## CHLRE_06g254400v5, fumarate hydratase, Chlamydomonas reinhardtii

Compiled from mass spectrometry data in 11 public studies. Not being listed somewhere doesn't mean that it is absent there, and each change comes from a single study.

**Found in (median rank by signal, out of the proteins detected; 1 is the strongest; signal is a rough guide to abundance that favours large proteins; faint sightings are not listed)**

- cultured cells: no. 520 of 2700 (10 studies, middle half 440 to 660)

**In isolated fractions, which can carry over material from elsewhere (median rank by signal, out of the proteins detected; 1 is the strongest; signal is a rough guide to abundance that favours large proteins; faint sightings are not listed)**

- cultured cells, membranes: no. 340 of 1800 (1 study)

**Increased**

- very low CO2 (24 h) vs high CO2, in wild type [Chlamydomonas reinhardtii CC-4349 cells grown photoautotrophically]: 1.7-fold (n=6)